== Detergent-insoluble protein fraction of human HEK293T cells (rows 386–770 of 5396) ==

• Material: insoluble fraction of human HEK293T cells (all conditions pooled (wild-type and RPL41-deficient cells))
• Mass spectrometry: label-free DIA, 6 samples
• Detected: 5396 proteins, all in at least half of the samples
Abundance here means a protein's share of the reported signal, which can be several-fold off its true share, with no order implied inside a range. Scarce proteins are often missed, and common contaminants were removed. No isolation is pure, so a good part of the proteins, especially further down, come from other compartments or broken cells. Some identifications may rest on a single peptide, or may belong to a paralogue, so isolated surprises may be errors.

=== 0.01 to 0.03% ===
Symbol,Protein name
ABT1,Activator of basal transcription 1
ACTR2,Actin-related protein 2
AHNAK,Neuroblast differentiation-associated protein AHNAK
ALDH1B1,"Aldehyde dehydrogenase X, mitochondrial"
AMOT,Angiomotin
ANXA2,Annexin A2
API5,Apoptosis inhibitor 5
ARPC4,Actin-related protein 2/3 complex subunit 4
ATAD3A,ATPase family AAA domain-containing protein 3A
ATP1A1,Sodium/potassium-transporting ATPase subunit alpha-1
ATP2A1,Sarcoplasmic/endoplasmic reticulum calcium ATPase 1
ATP5PO,"ATP synthase peripheral stalk subunit OSCP, mitochondrial"
BARD1,BRCA1-associated RING domain protein 1
BMS1,Ribosome biogenesis protein BMS1 homolog
BUD31,Protein BUD31 homolog
CALR,Calreticulin
CAPN1,Calpain-1 catalytic subunit
CBX1,Chromobox protein homolog 1
CBX3,Chromobox protein homolog 3
CCDC124,Coiled-coil domain-containing protein 124
CCDC137,Coiled-coil domain-containing protein 137
CCDC59,Thyroid transcription factor 1-associated protein 26
CCT2,T-complex protein 1 subunit beta
CCT7,T-complex protein 1 subunit eta
CCT8,T-complex protein 1 subunit theta
CDC40,Pre-mRNA-processing factor 17
CDC5L,Cell division cycle 5-like protein
CDCA8,Borealin
CFL1,Cofilin-1
CIRBP,Cold-inducible RNA-binding protein
CNP,"2',3'-cyclic-nucleotide 3'-phosphodiesterase"
CPSF1,Cleavage and polyadenylation specificity factor subunit 1
CPSF7,Cleavage and polyadenylation specificity factor subunit 7
CRNKL1,Crooked neck-like protein 1
DARS1,"Aspartate--tRNA ligase, cytoplasmic"
DBN1,Drebrin
DDB1,DNA damage-binding protein 1
DDOST,Dolichyl-diphosphooligosaccharide--protein glycosyltransferase 48 kDa subunit
DDX10,Probable ATP-dependent RNA helicase DDX10
DDX23,Probable ATP-dependent RNA helicase DDX23
DDX24,ATP-dependent RNA helicase DDX24
DDX39A,ATP-dependent RNA helicase DDX39A
DDX41,Probable ATP-dependent RNA helicase DDX41
DHX8,ATP-dependent RNA helicase DHX8
DPM1,Dolichol-phosphate mannosyltransferase subunit 1
EDF1,Endothelial differentiation-related factor 1
EIF3B,Eukaryotic translation initiation factor 3 subunit B
EIF3C,Eukaryotic translation initiation factor 3 subunit C
EIF3H,Eukaryotic translation initiation factor 3 subunit H
EIF4G1,Eukaryotic translation initiation factor 4 gamma 1
EIF5B,Eukaryotic translation initiation factor 5B
EIF6,Eukaryotic translation initiation factor 6
ENO1,Alpha-enolase
EPRS1,Bifunctional glutamate/proline--tRNA ligase
ESF1,ESF1 homolog
EXOSC10,Exosome complex component 10
EXOSC6,Exosome complex component MTR3
FAM120A,Constitutive coactivator of PPAR-gamma-like protein 1
FARSB,Phenylalanine--tRNA ligase beta subunit
FCF1,rRNA-processing protein FCF1 homolog
FLOT2,Flotillin-2
FN1,Fibronectin
G3BP1,Ras GTPase-activating protein-binding protein 1
GANAB,Neutral alpha-glucosidase AB
GAR1,H/ACA ribonucleoprotein complex subunit 1
GLS,"Glutaminase kidney isoform, mitochondrial"
GNA11,Guanine nucleotide-binding protein subunit alpha-11
GNB2,Guanine nucleotide-binding protein G(I)/G(S)/G(T) subunit beta-2
GNL2,Nucleolar GTP-binding protein 2
GPATCH4,G patch domain-containing protein 4
GTF2I,General transcription factor II-I
H1-10,Histone H1.10
HADH,"Hydroxyacyl-coenzyme A dehydrogenase, mitochondrial"
HSD17B10,3-hydroxyacyl-CoA dehydrogenase type-2
HSD17B4,Peroxisomal multifunctional enzyme type 2
IARS1,"Isoleucine--tRNA ligase, cytoplasmic"
IK,Protein Red
IMP3,U3 small nucleolar ribonucleoprotein protein IMP3
ISG20L2,Interferon-stimulated 20 kDa exonuclease-like 2
JUP,Junction plakoglobin
KIF23,Kinesin-like protein KIF23
KPNA3,Importin subunit alpha-4
KPNA6,Importin subunit alpha-7
KRI1,Protein KRI1 homolog
LARP4,La-related protein 4
LARS1,"Leucine--tRNA ligase, cytoplasmic"
LIMA1,LIM domain and actin-binding protein 1
LLPH,Protein LLP homolog
LMAN2,Vesicular integral-membrane protein VIP36
LMNA,Prelamin-A/C
MAGOHB,Protein mago nashi homolog 2
MCM7,DNA replication licensing factor MCM7
MDC1,Mediator of DNA damage checkpoint protein 1
MFAP1,Microfibrillar-associated protein 1
MRPL1,Large ribosomal subunit protein uL1m
MRPL11,Large ribosomal subunit protein uL11m
MRPL12,Large ribosomal subunit protein bL12m
MRPL2,Large ribosomal subunit protein uL2m
MRPS22,Small ribosomal subunit protein mS22
MRPS31,Small ribosomal subunit protein mS31
MRPS7,Small ribosomal subunit protein uS7m
MTHFD1,"C-1-tetrahydrofolate synthase, cytoplasmic"
MTREX,Exosome RNA helicase MTR4
MYH1,Myosin-1
MYH10,Myosin-10
MYH9,Myosin-9
NACA,"Nascent polypeptide-associated complex subunit alpha, muscle-specific form"
NFKBIL1,NF-kappa-B inhibitor-like protein 1
NKAP,NF-kappa-B-activating protein
NOC4L,Nucleolar complex protein 4 homolog
NOL10,Nucleolar protein 10
NOL11,Nucleolar protein 11
NOL6,Nucleolar protein 6
NOMO3/NOMO1/NOMO2,BOS complex subunit NOMO3
NONO,Non-POU domain-containing octamer-binding protein
NOP16,Nucleolar protein 16
NSA2,Ribosome biogenesis protein NSA2 homolog
NSD2,Histone-lysine N-methyltransferase NSD2
NUP214,Nuclear pore complex protein Nup214
NUP98,Nuclear pore complex protein Nup98-Nup96
NVL,Nuclear valosin-containing protein-like
PA2G4,Proliferation-associated protein 2G4
PBRM1,Protein polybromo-1
PCBP1,Poly(rC)-binding protein 1
PDHB,"Pyruvate dehydrogenase E1 component subunit beta, mitochondrial"
PELP1,"Proline-, glutamic acid- and leucine-rich protein 1"
PHB1,Prohibitin 1
PHF6,PHD finger protein 6
PLS3,Plastin-3
POLR2B,DNA-directed RNA polymerase II subunit RPB2
POP1,Ribonucleases P/MRP protein subunit POP1
PPIF,"Peptidyl-prolyl cis-trans isomerase F, mitochondrial"
PRDX5,"Peroxiredoxin-5, mitochondrial"
PRKAG1,5'-AMP-activated protein kinase subunit gamma-1
PRPF3,U4/U6 small nuclear ribonucleoprotein Prp3
PRRC2A,Protein PRRC2A
PRRC2C,Protein PRRC2C
PSAT1,Phosphoserine aminotransferase
PUM3,Pumilio homolog 3
PWP1,Periodic tryptophan protein 1 homolog
PWP2,Periodic tryptophan protein 2 homolog
PYCR2,Pyrroline-5-carboxylate reductase 2
RAB11A,Ras-related protein Rab-11A
RAB35,Ras-related protein Rab-35
RAB5C,Ras-related protein Rab-5C
RADX,RPA-related protein RADX
RANBP1,Ran-specific GTPase-activating protein
RANGAP1,Ran GTPase-activating protein 1
RBBP4,Histone-binding protein RBBP4
RBM22,Pre-mRNA-splicing factor RBM22
RBM39,RNA-binding protein 39
RCC1,Regulator of chromosome condensation
RFC1,Replication factor C subunit 1
RFC3,Replication factor C subunit 3
RNF2,E3 ubiquitin-protein ligase RING2
RPL11,Large ribosomal subunit protein uL5
RPL19,Large ribosomal subunit protein eL19
RPL32,Large ribosomal subunit protein eL32
RPL34,Large ribosomal subunit protein eL34
RPS19BP1,Active regulator of SIRT1
RRP15,RRP15-like protein
RUVBL1,RuvB-like 1
RUVBL2,RuvB-like 2
S100A9,Protein S100-A9
SDAD1,Protein SDA1 homolog
SEC13,Protein SEC13 homolog
SENP3,Sentrin-specific protease 3
SLTM,SAFB-like transcription modulator
SND1,Staphylococcal nuclease domain-containing protein 1
SNRNP70,U1 small nuclear ribonucleoprotein 70 kDa
SNW1,SNW domain-containing protein 1
SPATS2L,SPATS2-like protein
SPEN,Msx2-interacting protein
SRP14,Signal recognition particle 14 kDa protein
SSBP1,"Single-stranded DNA-binding protein, mitochondrial"
SSRP1,FACT complex subunit SSRP1
STRAP,Serine-threonine kinase receptor-associated protein
STRBP,Spermatid perinuclear RNA-binding protein
SUGT1,Protein SGT1 homolog
SUMO1,Small ubiquitin-related modifier 1
SUMO3/SUMO2/SUMO4,Small ubiquitin-related modifier 3
SUPT16H,FACT complex subunit SPT16
SUPT6H,Transcription elongation factor SPT6
SYMPK,Symplekin
TBC1D15,TBC1 domain family member 15
TBL3,Transducin beta-like protein 3
TJP1,Tight junction protein 1
TRAP1,"Heat shock protein 75 kDa, mitochondrial"
TRIM28,Transcription intermediary factor 1-beta
TXNDC11,Thioredoxin domain-containing protein 11
UTP18,U3 small nucleolar RNA-associated protein 18 homolog
UTP4,U3 small nucleolar RNA-associated protein 4 homolog
VDAC2,Non-selective voltage-gated ion channel VDAC2
WDR46,WD repeat-containing protein 46
WDR74,WD repeat-containing protein 74
YBX1,Y-box-binding protein 1
YOD1,Ubiquitin thioesterase OTU1
YTHDC1,YTH domain-containing protein 1
YWHAB,14-3-3 protein beta/alpha

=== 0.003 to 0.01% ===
Gene name,Description
ABCD3,ATP-binding cassette sub-family D member 3
ABCF2,ATP-binding cassette sub-family F member 2
ACADM,"Medium-chain specific acyl-CoA dehydrogenase, mitochondrial"
ACAT1,"Acetyl-CoA acetyltransferase, mitochondrial"
ACTR3,Actin-related protein 3
ARPC2,Actin-related protein 2/3 complex subunit 2
ATAD3B,ATPase family AAA domain-containing protein 3B
ATRX,Transcriptional regulator ATRX
ATXN2L,Ataxin-2-like protein
AURKB,Aurora kinase B
BAZ2B,Bromodomain adjacent to zinc finger domain protein 2B
C1QBP,"Complement component 1 Q subcomponent-binding protein, mitochondrial"
CALM1/CALM2/CALM3,Calmodulin-1
CALU,Calumenin
CAPZB,F-actin-capping protein subunit beta
CCT5,T-complex protein 1 subunit epsilon
CCT6A,T-complex protein 1 subunit zeta
CDCA5,Sororin
CENPQ,Centromere protein Q
CEP170,Centrosomal protein of 170 kDa
CHERP,Calcium homeostasis endoplasmic reticulum protein
CLPTM1,Putative lipid scramblase CLPTM1
COPA,Coatomer subunit alpha
COX4I1,"Cytochrome c oxidase subunit 4 isoform 1, mitochondrial"
CTSD,Cathepsin D
CTTN,Src substrate cortactin
DCAKD,Dephospho-CoA kinase domain-containing protein
DDX54,ATP-dependent RNA helicase DDX54
DHX33,ATP-dependent RNA helicase DHX33
DHX37,Probable ATP-dependent RNA helicase DHX37
DIMT1,Dimethyladenosine transferase
DLAT,"Dihydrolipoyllysine-residue acetyltransferase component of pyruvate dehydrogenase complex, mitochondrial"
DNAJA3,"DnaJ homolog subfamily A member 3, mitochondrial"
DYNC1LI1,Cytoplasmic dynein 1 light intermediate chain 1
ECHS1,"Enoyl-CoA hydratase, mitochondrial"
EED,Polycomb protein EED
EEF1B2,Elongation factor 1-beta
EEF1G,Elongation factor 1-gamma
EIF3A,Eukaryotic translation initiation factor 3 subunit A
EIF3E,Eukaryotic translation initiation factor 3 subunit E
EIF3K,Eukaryotic translation initiation factor 3 subunit K
EMD,Emerin
ENY2,Transcription and mRNA export factor ENY2
ERLIN2,Erlin-2
ETFB,Electron transfer flavoprotein subunit beta
EXOSC9,Exosome complex component RRP45
EZH2,Histone-lysine N-methyltransferase EZH2
FKBP4,Peptidyl-prolyl cis-trans isomerase FKBP4
FLNA,Filamin-A
FLNB,Filamin-B
FLOT1,Flotillin-1
FUBP3,Far upstream element-binding protein 3
FXR1,RNA-binding protein FXR1
FYN,Tyrosine-protein kinase Fyn
GCN1,Stalled ribosome sensor GCN1
GLUD1,"Glutamate dehydrogenase 1, mitochondrial"
GNL3L,Guanine nucleotide-binding protein-like 3-like protein
GPI,Glucose-6-phosphate isomerase
H2AC21,Histone H2A type 2-B
HELLS,Lymphoid-specific helicase
HLTF,Helicase-like transcription factor
HNRNPF,Heterogeneous nuclear ribonucleoprotein F
HNRNPH2,Heterogeneous nuclear ribonucleoprotein H2
IDH3A,"Isocitrate dehydrogenase [NAD] subunit alpha, mitochondrial"
IGF2BP3,Insulin-like growth factor 2 mRNA-binding protein 3
KARS1,Lysine--tRNA ligase
LARP4B,La-related protein 4B
LAS1L,Ribosomal biogenesis protein LAS1L
LBR,Delta(14)-sterol reductase LBR
LDHA,L-lactate dehydrogenase A chain
LDHB,L-lactate dehydrogenase B chain
LONP1,"Lon protease homolog, mitochondrial"
LRRC59,Leucine-rich repeat-containing protein 59
LYAR,Cell growth-regulating nucleolar protein
MAP7D3,MAP7 domain-containing protein 3
MAT2A,S-adenosylmethionine synthase isoform type-2
MCM2,DNA replication licensing factor MCM2
MCM3AP,Germinal-center associated nuclear protein
MCM6,DNA replication licensing factor MCM6
MDH2,"Malate dehydrogenase, mitochondrial"
MON2,Protein MON2 homolog
MRPL18,Large ribosomal subunit protein uL18m
MRPL21,Large ribosomal subunit protein bL21m
MRPL23,Large ribosomal subunit protein uL23m
MRPL38,Large ribosomal subunit protein mL38
MRPS33,Small ribosomal subunit protein mS33
MSH6,DNA mismatch repair protein Msh6
MYL12B/MYL12A,Myosin regulatory light chain 12B
MYL6,Myosin light polypeptide 6
MYO18A,Unconventional myosin-XVIIIa
NCBP1,Nuclear cap-binding protein subunit 1
NCOA5,Nuclear receptor coactivator 5
NDUFA10,"NADH dehydrogenase [ubiquinone] 1 alpha subcomplex subunit 10, mitochondrial"
NOL12,Nucleolar protein 12
NOL7,U3 small nucleolar RNA-associated protein NOL7
NOP53,Ribosome biogenesis protein NOP53
NUFIP2,FMR1-interacting protein NUFIP2
NUP107,Nuclear pore complex protein Nup107
NUP160,Nuclear pore complex protein Nup160
NUP205,Nuclear pore complex protein Nup205
NUP42,Nucleoporin NUP42
NXF1,Nuclear RNA export factor 1
PAK1IP1,p21-activated protein kinase-interacting protein 1
PARN,Poly(A)-specific ribonuclease PARN
PDIA4,Protein disulfide-isomerase A4
PGK1,Phosphoglycerate kinase 1
PHIP,PH-interacting protein
PINX1,PIN2/TERF1-interacting telomerase inhibitor 1
PNPT1,"Polyribonucleotide nucleotidyltransferase 1, mitochondrial"
POGZ,Pogo transposable element with ZNF domain
POLR1C,DNA-directed RNA polymerases I and III subunit RPAC1
POLR1E,DNA-directed RNA polymerase I subunit RPA49
POLR2A,DNA-directed RNA polymerase II subunit RPB1
POLR2C,DNA-directed RNA polymerase II subunit RPB3
POP4,Ribonuclease P protein subunit p29
PPA1,Inorganic pyrophosphatase
PPHLN1,Periphilin-1
PPP5C,Serine/threonine-protein phosphatase 5
PRKCSH,Glucosidase 2 subunit beta
PRP4K,Serine/threonine-protein kinase PRP4 homolog
PRPF31,U4/U6 small nuclear ribonucleoprotein Prp31
PRPF4,U4/U6 small nuclear ribonucleoprotein Prp4
PSIP1,PC4 and SFRS1-interacting protein
PSMD1,26S proteasome non-ATPase regulatory subunit 1
PUF60,Poly(U)-binding-splicing factor PUF60
RAB6A,Ras-related protein Rab-6A
RAVER1,Ribonucleoprotein PTB-binding 1
RBBP6,E3 ubiquitin-protein ligase RBBP6
RBM10,RNA-binding protein 10
RBM19,Probable RNA-binding protein 19
RBM4B,RNA-binding protein 4B
RCL1,RNA 3'-terminal phosphate cyclase-like protein
REXO4,RNA exonuclease 4
RFC2,Replication factor C subunit 2
RFC4,Replication factor C subunit 4
RNPEP,Aminopeptidase B
RPA3,Replication protein A 14 kDa subunit
RPL31,Large ribosomal subunit protein eL31
RPS15,Small ribosomal subunit protein uS19
RRP36,Ribosomal RNA processing protein 36 homolog
RTCB,RNA-splicing ligase RtcB homolog
SART1,U4/U6.U5 tri-snRNP-associated protein 1
SCAF11,Protein SCAF11
SF3A3,Splicing factor 3A subunit 3
SIPA1L3,Signal-induced proliferation-associated 1-like protein 3
SKP1,S-phase kinase-associated protein 1
SLC25A1,"Tricarboxylate transport protein, mitochondrial"
SLC25A13,"Electrogenic aspartate/glutamate antiporter SLC25A13, mitochondrial"
SLX9,Ribosome biogenesis protein SLX9 homolog
SMARCA1,SWI/SNF-related matrix-associated actin-dependent regulator of chromatin subfamily A member 1
SMC4,Structural maintenance of chromosomes protein 4
SNRPB2,U2 small nuclear ribonucleoprotein B''
SNRPC,U1 small nuclear ribonucleoprotein C
SPOUT1,28S rRNA (uridine-N(3))-methyltransferase
SPTAN1,"Spectrin alpha chain, non-erythrocytic 1"
SPTBN1,"Spectrin beta chain, non-erythrocytic 1"
SRFBP1,Serum response factor-binding protein 1
SRP9,Signal recognition particle 9 kDa protein
SRSF10,Serine/arginine-rich splicing factor 10
SRSF2,Serine/arginine-rich splicing factor 2
STAU2,Double-stranded RNA-binding protein Staufen homolog 2
STEEP1,STING ER exit protein
SUCLG1,"Succinate--CoA ligase [ADP/GDP-forming] subunit alpha, mitochondrial"
SUGP2,SURP and G-patch domain-containing protein 2
SYNE2,Nesprin-2
TARDBP,TAR DNA-binding protein 43
TASOR,Protein TASOR
TCP1,T-complex protein 1 subunit alpha
TM9SF2,Transmembrane 9 superfamily member 2
TRA2A,Transformer-2 protein homolog alpha
UBA1,Ubiquitin-like modifier-activating enzyme 1
UBN2,Ubinuclein-2
UBR5,E3 ubiquitin-protein ligase UBR5
UPF3B,Regulator of nonsense transcripts 3B
URB1,Nucleolar pre-ribosomal-associated protein 1
URB2,Unhealthy ribosome biogenesis protein 2 homolog
USP10,Ubiquitin carboxyl-terminal hydrolase 10
USP36,Ubiquitin carboxyl-terminal hydrolase 36
VAT1,Synaptic vesicle membrane protein VAT-1 homolog
WBP11,WW domain-binding protein 11
WDR6,tRNA (34-2'-O)-methyltransferase regulator WDR6
XRCC1,DNA repair protein XRCC1
YARS1,"Tyrosine--tRNA ligase, cytoplasmic"
ZNF281,Zinc finger protein 281
ZNF512,Zinc finger protein 512
ZNF638,Zinc finger protein 638